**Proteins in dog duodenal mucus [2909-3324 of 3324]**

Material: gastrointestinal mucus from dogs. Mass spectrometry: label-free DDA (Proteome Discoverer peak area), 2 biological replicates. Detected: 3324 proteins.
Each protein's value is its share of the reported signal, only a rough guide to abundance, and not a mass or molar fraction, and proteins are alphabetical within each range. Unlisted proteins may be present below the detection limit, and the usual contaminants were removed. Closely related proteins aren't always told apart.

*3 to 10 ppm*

| gene | protein name |
| --- | --- |
| ALG11 | GDP-Man:Man(3)GlcNAc(2)-PP-Dol alpha-1,2-mannosyltransferase |
| BORCS5 | BLOC-1 related complex subunit 5 |
| BPIFA1 | BPI fold containing family A member 1 |
| CA7 | Carbonic anhydrase |
| CCDC25 | Coiled-coil domain containing 25 |
| CCDC90B | Coiled-coil domain containing 90B |
| CLIP1 | CAP-Gly domain containing linker protein 1 |
| COG4 | Component of oligomeric golgi complex 4 |
| CPD | Carboxypeptidase D |
| DOCK7 | Dedicator of cytokinesis 7 |
| DOCK8 | Dedicator of cytokinesis 8 |
| ELMOD2 | ELMO domain containing 2 |
| ERGIC2 | ERGIC and golgi 2 |
| EXOSC7 | Exosome component 7 |
| GADD45GIP1 | GADD45G interacting protein 1 |
| GRAMD4 | GRAM domain containing 4 |
| GRIPAP1 | GRIP1 associated protein 1 |
| HDHD2 | Haloacid dehalogenase like hydrolase domain containing 2 |
| HEXA | Uncharacterized protein |
| HSBP1 | Heat shock factor binding protein 1 |
| HTT | Huntingtin |
| KIAA1217 |  |
| MAP4K4 | Mitogen-activated protein kinase kinase kinase kinase 4 |
| MAPKAPK3 | MAPK activated protein kinase 3 |
| MBLAC2 | Metallo-beta-lactamase domain containing 2 |
| MC5R | mRNA cap guanine-N7 methyltransferase |
| MCM7 | DNA replication licensing factor MCM7 |
| MON2 | MON2 homolog, regulator of endosome-to-Golgi trafficking |
| MRPL18 | Mitochondrial ribosomal protein L18 |
| MRPS28 | Mitochondrial ribosomal protein S28 |
| MTM1 | Myotubularin 1 |
| NAE1 | NEDD8-activating enzyme E1 regulatory subunit |
| OXSM | 3-oxoacyl-[acyl-carrier-protein] synthase, mitochondrial |
| PARP4 |  |
| PDPK1 | 3-phosphoinositide dependent protein kinase 1 |
| PPP4R1 | Protein phosphatase 4 regulatory subunit 1 |
| SH3GLB2 | SH3 domain containing GRB2 like, endophilin B2 |
| SLK | STE20 like kinase |
| STX8 | Syntaxin 8 |
| SUN2 | Sad1 and UNC84 domain containing 2 |
| TMC5 | Transmembrane channel-like protein |
| TNIK | TRAF2 and NCK interacting kinase |
| TOR1A | Torsin |
| VAMP5 | Vesicle associated membrane protein 5 |
| WASL | WASP like actin nucleation promoting factor |

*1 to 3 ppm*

| gene | name |
| --- | --- |
| A0A5F4BU15 | Uncharacterized protein |
| A0A5F4BXU9 | Uncharacterized protein |
| A0A5F4CIT6 | Uncharacterized protein |
| A0A5F4CRY8 | Myotubularin phosphatase domain-containing protein |
| A0A5F4DJ18 | Ig-like domain-containing protein |
| AAK1 | AP2 associated kinase 1 |
| AASDHPPT | Aminoadipate-semialdehyde dehydrogenase-phosphopantetheinyl transferase |
| ABRAXAS2 | Abraxas 2, BRISC complex subunit |
| ACAP2 | ArfGAP with coiled-coil, ankyrin repeat and PH domains 2 |
| ACBD3 | Acyl-CoA binding domain containing 3 |
| ACOT6 | Acyl-CoA thioesterase 6 |
| ACTL6B | Actin like 6B |
| ADPRS | ADP-ribosylhydrolase like 2 |
| ADRM1 | Oxysterol-binding protein |
| AGO1 | Argonaute RISC component 1 |
| AMBP | Alpha-1-microglobulin/bikunin precursor |
| ANKH | ANKH inorganic pyrophosphate transport regulator |
| ANKMY2 | Ankyrin repeat and MYND domain containing 2 |
| ANKRD28 | Ankyrin repeat domain 28 |
| APP | Amyloid-beta A4 protein |
| ARFGAP1 | ADP ribosylation factor GTPase activating protein 1 |
| ARFIP2 | ADP ribosylation factor interacting protein 2 |
| ARHGAP32 | Rho GTPase activating protein 32 |
| ARHGAP4 | Rho GTPase activating protein 4 |
| ARHGAP8 | Uncharacterized protein |
| ARHGEF5 | Rho guanine nucleotide exchange factor 5 |
| ARID1A | AT-rich interaction domain 1A |
| ARIH1 | RBR-type E3 ubiquitin transferase |
| ARMH3 | Armadillo like helical domain containing 3 |
| ASPDH | Aspartate dehydrogenase domain containing |
| ATG16L1 | Autophagy related 16 like 1 |
| ATP8B4 | Phospholipid-transporting ATPase |
| ATPAF2 | ATP synthase mitochondrial F1 complex assembly factor 2 |
| ATXN10 | Ataxin 10 |
| ATXN2L | Ataxin 2 like |
| B4GALT1 | Beta-1,4-galactosyltransferase 1 |
| BDH2 | Uncharacterized protein |
| BNIP1 | BCL2 interacting protein 1 |
| BOLA1 | BolA family member 1 |
| C12H6orf136 | Chromosome 12 C6orf136 homolog |
| C1GALT1C1 | C1GALT1 specific chaperone 1 |
| C4BPA | Complement component 4 binding protein alpha |
| CA9 | Carbonic anhydrase |
| CAPN7 | Calpain 7 |
| CBFB | Core-binding factor subunit beta |
| CCDC134 | Coiled-coil domain containing 134 |
| CCP110 | Centriolar coiled-coil protein 110 |
| CCS | Copper chaperone for superoxide dismutase |
| CD302 | Uncharacterized protein |
| CDH26 | Cadherin 26 |
| CDIPT | CDP-diacylglycerol--inositol 3-phosphatidyltransferase |
| CDKN2AIP | CDKN2A interacting protein |
| CEP192 | Centrosomal protein 192 |
| CERS5 | Ceramide synthase 5 |
| CHMP2B | Charged multivesicular body protein 2B |
| CLCC1 | Chloride channel CLIC like 1 |
| CLCN3 | Chloride channel protein |
| CNKSR1 | Connector enhancer of kinase suppressor of Ras 1 |
| COG2 | Component of oligomeric golgi complex 2 |
| COG8 | Uncharacterized protein |
| COL12A1 | Collagen type XII alpha 1 chain |
| COL15A1 | Collagen type XV alpha 1 chain |
| COL17A1 | Collagen type XVII alpha 1 chain |
| COPS6 | COP9 signalosome complex subunit 6 |
| CPSF3 | Cleavage and polyadenylation specific factor 3 |
| CSRP1 | Cysteine and glycine rich protein 1 |
| CSTF3 | Cleavage stimulation factor subunit 3 |
| CTBP2 | C-terminal binding protein 2 |
| CTR9 | CTR9 homolog, Paf1/RNA polymerase II complex component |
| CUZD1 | CUB and zona pellucida like domains 1 |
| CWC27 | CWC27 spliceosome associated cyclophilin |
| DCTN6 | Dynactin subunit 6 |
| DDI2 | Ubiquitin-like domain-containing protein |
| DDX18 | RNA helicase |
| DHPS | Deoxyhypusine synthase |
| DLGAP4 | DLG associated protein 4 |
| DNAJC9 | DnaJ heat shock protein family (Hsp40) member C9 |
| DOCK10 | Dedicator of cytokinesis 10 |
| DPP9 | Dipeptidyl peptidase 9 |
| DRG2 | Developmentally regulated GTP binding protein 2 |
| E2QUU8 | Ig-like domain-containing protein |
| E2RCV8 | Uncharacterized protein |
| E2RTI9 | ACB domain-containing protein |
| ECI2 | Enoyl-CoA delta isomerase 2 |
| EDC4 | Enhancer of mRNA decapping 4 |
| EEF1E1 | GST C-terminal domain-containing protein |
| EFNB1 | Ephrin B1 |
| EIF2B4 | Eukaryotic translation initiation factor 2B subunit delta |
| ELP1 | Elongator complex protein 1 |
| ENOPH1 | Enolase-phosphatase E1 |
| EPB41L1 | Erythrocyte membrane protein band 4.1 like 1 |
| EPB41L4B | Erythrocyte membrane protein band 4.1 like 4B |
| ERLEC1 | Endoplasmic reticulum lectin 1 |
| EXOC7 | Exocyst complex component 7 |
| F1PEQ3 | Ig-like domain-containing protein |
| F6XPR6 | THUMP domain-containing protein |
| FAM126A | Family with sequence similarity 126 member A |
| FAT1 | FAT atypical cadherin 1 |
| FBXO7 | F-box protein 7 |
| FDXR | NADPH:adrenodoxin oxidoreductase, mitochondrial |
| FHOD1 | Formin homology 2 domain containing 1 |
| FLOT1 | Flotillin |
| FLRT3 | Fibronectin leucine rich transmembrane protein 3 |
| FMO4 | Dimethylaniline monooxygenase |
| FNBP1 | Formin binding protein 1 |
| FRG1 | FSHD region gene 1 |
| FRYL | FRY like transcription coactivator |
| FUCA2 | Alpha-L-fucosidase 2 |
| GATAD2A | GATA zinc finger domain containing 2A |
| GBA2 | Glucosylceramidase beta 2 |
| GCA | Grancalcin |
| GCC2 | GRIP and coiled-coil domain containing 2 |
| GGA1 | Golgi associated, gamma adaptin ear containing, ARF binding protein 1 |
| GGA3 | Golgi associated, gamma adaptin ear containing, ARF binding protein 3 |
| GLG1 | Golgi glycoprotein 1 |
| GNG10 | Guanine nucleotide-binding protein subunit gamma |
| GOLGA4 | Golgin A4 |
| GOLIM4 | Golgi integral membrane protein 4 |
| GRPEL1 | GrpE like 1, mitochondrial |
| GSDME | Gasdermin E |
| GTF2I | General transcription factor IIi |
| GUCY2C | Guanylate cyclase |
| GYS1 | Glycogen [starch] synthase |
| HBS1L | HBS1 like translational GTPase |
| HECTD3 | HECT domain E3 ubiquitin protein ligase 3 |
| HERC4 | HECT and RLD domain containing E3 ubiquitin protein ligase 4 |
| HIF1AN | Hypoxia inducible factor 1 subunit alpha inhibitor |
| HOMER1 | Homer scaffold protein 1 |
| HPCA | Hippocalcin |
| HSD17B2 | Hydroxysteroid 17-beta dehydrogenase 2 |
| IARS2 | Isoleucyl-tRNA synthetase 2, mitochondrial |
| IDO1 | Indoleamine 2,3-dioxygenase 1 |
| IGF2R | Insulin like growth factor 2 receptor |
| INPP5B | Inositol polyphosphate-5-phosphatase B |
| INPPL1 | Inositol polyphosphate phosphatase like 1 |
| IPO9 | Importin 9 |
| ITGB3 | Integrin beta |
| KIF13A | Kinesin family member 13A |
| KIF1C | Kinesin family member 1C |
| KLC2 | Kinesin light chain |
| LAMB1 | Laminin subunit beta 1 |
| LARS2 | Leucyl-tRNA synthetase 2, mitochondrial |
| LCLAT1 | Lysocardiolipin acyltransferase 1 |
| LNPEP | Leucyl and cystinyl aminopeptidase |
| LOC477508 | Uncharacterized protein |
| LOC479708 | Flavodoxin-like domain-containing protein |
| LOC489591 | Protein kinase domain-containing protein |
| LOC608697 | Uncharacterized protein |
| LOC610304 | Uncharacterized protein |
| LRATD1 | LRAT domain containing 1 |
| LRRC57 | Uncharacterized protein |
| LTF | Uncharacterized protein |
| LTN1 | Listerin E3 ubiquitin protein ligase 1 |
| LUC7L2 | Uncharacterized protein |
| MAD2L1 | HORMA domain-containing protein |
| MAP2K6 | Mitogen-activated protein kinase kinase 6 |
| MAP7 | Microtubule associated protein 7 |
| MARCKS | Myristoylated alanine rich protein kinase C substrate |
| METAP1 | Methionine aminopeptidase |
| MFN1 | Mitofusin 1 |
| MFN2 | Mitofusin 2 |
| MGAT4A | Alpha-1,3-mannosyl-glycoprotein 4-beta-N-acetylglucosaminyltransferase A |
| MGAT4B | Alpha-1,3-mannosyl-glycoprotein 4-beta-N-acetylglucosaminyltransferase B |
| MICOS13 | MICOS complex subunit MIC13 |
| MIPEP | Mitochondrial intermediate peptidase |
| MMGT1 | Uncharacterized protein |
| MRI1 | Methylthioribose-1-phosphate isomerase |
| MROH1 | Maestro heat like repeat family member 1 |
| MRPL16 | Ribosomal_L16 domain-containing protein |
| MRPL45 | Tim44 domain-containing protein |
| MRPL46 | Mitochondrial ribosomal protein L46 |
| MRPS25 | Mitochondrial ribosomal protein S25 |
| MRPS26 | Mitochondrial ribosomal protein S26 |
| MTA3 | Metastasis associated 1 family member 3 |
| MTIF2 | Mitochondrial translational initiation factor 2 |
| MTMR6 | Myotubularin related protein 6 |
| MTX2 | Metaxin 2 |
| MYBPC2 | Myosin binding protein C, fast type |
| NAT10 | RNA cytidine acetyltransferase |
| NBAS | Neuroblastoma amplified sequence |
| NCEH1 | Neutral cholesterol ester hydrolase 1 |
| NCK1 | Cytoplasmic protein |
| NCK2 | Cytoplasmic protein |
| NDUFAF1 | NADH:ubiquinone oxidoreductase complex assembly factor 1 |
| NEK10 | NIMA related kinase 10 |
| NIBAN1 | Niban apoptosis regulator 1 |
| NIPBL | Nipped-B protein |
| NMRAL1 | NmrA like redox sensor 1 |
| NUP214 | Nucleoporin 214 |
| OGT | O-linked N-acetylglucosamine (GlcNAc) transferase |
| OPTN | Optineurin |
| OSBPL10 | Oxysterol-binding protein |
| OSBPL11 | Oxysterol-binding protein |
| OTOP3 | Otopetrin 3 |
| PAF1 | PAF1 homolog, Paf1/RNA polymerase II complex component |
| PAPOLA | Poly(A) polymerase |
| PAPSS1 | 3'-phosphoadenosine 5'-phosphosulfate synthase 1 |
| PARP9 | Poly(ADP-ribose) polymerase family member 9 |
| PDK1 | Protein-serine/threonine kinase |
| PDP1 | Pyruvate dehyrogenase phosphatase catalytic subunit 1 |
| PDS5A | Uncharacterized protein |
| PGM2L1 | Phosphoglucomutase 2 like 1 |
| PHPT1 | Phosphohistidine phosphatase 1 |
| PLBD1 | Phospholipase B-like |
| PLEK2 | Pleckstrin 2 |
| PNKP | Polynucleotide kinase 3'-phosphatase |
| PRPF38A | Pre-mRNA-splicing factor 38A |
| PSTPIP2 | Proline-serine-threonine phosphatase interacting protein 2 |
| PTGFRN | Prostaglandin F2 receptor inhibitor |
| PTPN23 | Protein tyrosine phosphatase non-receptor type 23 |
| PTPRH | Protein tyrosine phosphatase receptor type H |
| PYROXD2 | Pyridine nucleotide-disulphide oxidoreductase domain 2 |
| QRICH1 | Glutamine rich 1 |
| RAB11FIP3 | RAB11 family interacting protein 3 |
| RAB3GAP2 | RAB3 GTPase activating non-catalytic protein subunit 2 |
| RABEP2 | Rabaptin, RAB GTPase binding effector protein 2 |
| RBM15 | RNA binding motif protein 15 |
| RBM17 | RNA binding motif protein 17 |
| RBM3 | RNA binding motif protein 3 |
| RBM5 | RNA binding motif protein 5 |
| RDH11 | Retinol dehydrogenase 11 |
| RIC8B | RIC8 guanine nucleotide exchange factor B |
| SAAL1 | Serum amyloid A like 1 |
| SAMD9L | Sterile alpha motif domain containing 9 like |
| SCRIB | Scribble planar cell polarity protein |
| SCYL1 | SCY1 like pseudokinase 1 |
| SDF2 | Stromal cell derived factor 2 |
| SEC14L1 | SEC14 like lipid binding 1 |
| SEC24B | SEC24 homolog B, COPII coat complex component |
| SERPIND1 | Serpin family D member 1 |
| SETD3 | Protein-histidine N-methyltransferase |
| SF3B4 | Splicing factor 3b subunit 4 |
| SGK2 | Non-specific serine/threonine protein kinase |
| SHFL | Shiftless antiviral inhibitor of ribosomal frameshifting |
| SIAE | Sialic acid acetylesterase |
| SIGMAR1 | Sigma non-opioid intracellular receptor 1 |
| SIRT2 | NAD-dependent protein deacetylase |
| SLC12A7 | Solute carrier family 12 member 7 |
| SLC16A1 | Solute carrier family 16 member 1 |
| SLC25A40 | Solute carrier family 25 member 40 |
| SLC30A6 | Solute carrier family 30 member 6 |
| SLC35A2 | Mitochondrial import inner membrane translocase subunit TIM17 |
| SLC4A1 | Anion exchange protein |
| SLC9A1 | Sodium/hydrogen exchanger |
| SLC9A3R2 | Uncharacterized protein |
| SMAP2 | Small ArfGAP2 |
| SMARCC2 | SWI/SNF related, matrix associated, actin dependent regulator of chromatin subfamily c member 2 |
| SMC2 | Structural maintenance of chromosomes protein |
| SMPD3 | Sphingomyelin phosphodiesterase 3 |
| SNTB2 | Syntrophin beta 2 |
| SP100 | SP100 nuclear antigen |
| SPART | Spartin |
| SRRM2 | Serine/arginine repetitive matrix 2 |
| STAMBP | STAM binding protein |
| STARD7 | StAR related lipid transfer domain containing 7 |
| STAU2 | Staufen double-stranded RNA binding protein 2 |
| STK10 | Serine/threonine kinase 10 |
| STK38 | Non-specific serine/threonine protein kinase |
| STRN3 | Striatin 3 |
| STX18 | Syntaxin 18 |
| STX5 | Syntaxin 5 |
| TBC1D17 | TBC1 domain family member 17 |
| TBC1D23 | TBC1 domain family member 23 |
| TBCC | Tubulin folding cofactor C |
| TBCE | Tubulin folding cofactor E |
| TBK1 | TANK binding kinase 1 |
| TCEA1 | Transcription elongation factor A1 |
| TCERG1 | Transcription elongation regulator 1 |
| TERF2 | Telomeric repeat-binding factor |
| TJP3 | Tight junction protein ZO-3 |
| TLCD4-RWDD3 | TLCD4-RWDD3 readthrough |
| TMCC3 | Transmembrane and coiled-coil domain family 3 |
| TMF1 | TATA element modulatory factor 1 |
| TMTC3 | Transmembrane O-mannosyltransferase targeting cadherins 3 |
| TNRC6B | Trinucleotide repeat containing adaptor 6B |
| TNS3 | Tensin 3 |
| TRADD | TNFRSF1A associated via death domain |
| TRAPPC11 | Trafficking protein particle complex 11 |
| TRAPPC13 | Trafficking protein particle complex 13 |
| TRAPPC8 | Trafficking protein particle complex 8 |
| TRAPPC9 | Trafficking protein particle complex 9 |
| TSSK4 | Testis specific serine kinase 4 |
| U2SURP | U2 snRNP associated SURP domain containing |
| UBE2H | Ubiquitin conjugating enzyme E2 H |
| UBLCP1 | Ubiquitin like domain containing CTD phosphatase 1 |
| UBP1 | Upstream binding protein 1 |
| UBR3 | E3 ubiquitin-protein ligase |
| UBR7 | Ubiquitin protein ligase E3 component n-recognin 7 (putative) |
| UBTF | Upstream binding transcription factor |
| USP16 | Ubiquitin carboxyl-terminal hydrolase 16 |
| USP3 | Ubiquitin carboxyl-terminal hydrolase |
| USP48 | Ubiquitin specific peptidase 48 |
| VIPAS39 | VPS33B interacting protein, apical-basolateral polarity regulator, spe-39 homolog |
| VNN1 | Pantetheinase |
| VPS26C | VPS26 endosomal protein sorting factor C |
| VPS33A | Uncharacterized protein |
| VPS36 | Vacuolar protein sorting 36 homolog |
| VPS45 | Vacuolar protein sorting 45 homolog |
| VPS50 | VPS50 subunit of EARP/GARPII complex |
| VRK3 | VRK serine/threonine kinase 3 |
| WDR26 | WD repeat domain 26 |
| WDR77 | WD repeat domain 77 |
| WTAP | WT1 associated protein |
| XRCC5 | X-ray repair cross complementing 5 |
| XRCC6 | X-ray repair cross complementing 6 |
| XYLB | Xylulokinase |
| YTHDC2 | YTH domain containing 2 |
| YTHDF2 | YTH N6-methyladenosine RNA binding protein 2 |
| YTHDF3 | YTH N6-methyladenosine RNA binding protein 3 |
| ZZEF1 | Zinc finger ZZ-type and EF-hand domain containing 1 |

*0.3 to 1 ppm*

| symbol | protein name |
| --- | --- |
| ALAS1 | 5-aminolevulinate synthase |
| ALG5 | ALG5 dolichyl-phosphate beta-glucosyltransferase |
| APPL2 | Adaptor protein, phosphotyrosine interacting with PH domain and leucine zipper 2 |
| ARHGEF6 | Rac/Cdc42 guanine nucleotide exchange factor 6 |
| ARRB2 | Arrestin beta 2 |
| ATG12 | Ubiquitin-like protein ATG12 |
| ATP2C1 | Calcium-transporting ATPase |
| CARD6 | Caspase recruitment domain family member 6 |
| CEP290 | Centrosomal protein 290 |
| CNOT9 | CCR4-NOT transcription complex subunit 9 |
| CRYAB | Crystallin alpha B |
| CYB5R4 | Cytochrome b5 reductase 4 |
| DHRS13 | Flotillin |
| DIAPH2 | Diaphanous related formin 2 |
| DIP2B | Disco interacting protein 2 homolog B |
| DSTN | Destrin, actin depolymerizing factor |
| DUOX1 | Dual oxidase 1 |
| E2RPL3 | Glyco_tran_28_C domain-containing protein |
| ENAH | ENAH actin regulator |
| EPB41L5 | Band 4.1-like protein 5 |
| EXOC8 | Exocyst complex component 8 |
| F1PP29 | Uncharacterized protein |
| FMN1 | Formin 1 |
| FMNL1 | Formin like 1 |
| GAA | Glucosidase alpha, acid |
| GAPVD1 | GTPase activating protein and VPS9 domains 1 |
| GEMIN5 | Gem nuclear organelle associated protein 5 |
| GFAP | Glial fibrillary acidic protein |
| GMPR2 | GMP reductase |
| GRTP1 | Growth hormone regulated TBC protein 1 |
| IGFALS | Insulin like growth factor binding protein acid labile subunit |
| ISCA2 | Fe-S_biosyn domain-containing protein |
| KIFBP | KIF1 binding protein |
| LAMB3 | Laminin subunit beta 3 |
| MAN2C1 | Mannosidase alpha class 2C member 1 |
| MRPL33 | Uncharacterized protein |
| MYO5A | Myosin VA |
| NAA25 | N(alpha)-acetyltransferase 25, NatB auxiliary subunit |
| NECAP1 | NECAP endocytosis associated 1 |
| NECAP2 | NECAP endocytosis associated 2 |
| NLRX1 | NLR family member X1 |
| NUB1 | Negative regulator of ubiquitin like proteins 1 |
| PECR | Peroxisomal trans-2-enoyl-CoA reductase |
| PIP4K2C | Phosphatidylinositol-5-phosphate 4-kinase type 2 gamma |
| PLEKHA5 | Pleckstrin homology domain containing A5 |
| PRPF31 | Nop domain-containing protein |
| RNF20 | E3 ubiquitin protein ligase |
| SHTN1 | Shootin 1 |
| SMARCB1 | SWI/SNF-related matrix-associated actin-dependent regulator of chromatin subfamily B member 1 |
| SOS1 | SOS Ras/Rac guanine nucleotide exchange factor 1 |
| SPG21 | SPG21 abhydrolase domain containing, maspardin |
| SPTB | Spectrin beta chain |
| TAOK2 | TAO kinase 2 |
| TATDN1 | TatD DNase domain containing 1 |
| THEM4 | Thioesterase superfamily member 4 |
| TLE3 | TLE family member 3, transcriptional corepressor |
| TOM1L2 | Target of myb1 like 2 membrane trafficking protein |
| TRAPPC6A | Trafficking protein particle complex 6A |
| VWA8 | von Willebrand factor A domain containing 8 |
| WDR44 | WD repeat domain 44 |

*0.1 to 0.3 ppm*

* KIAA0586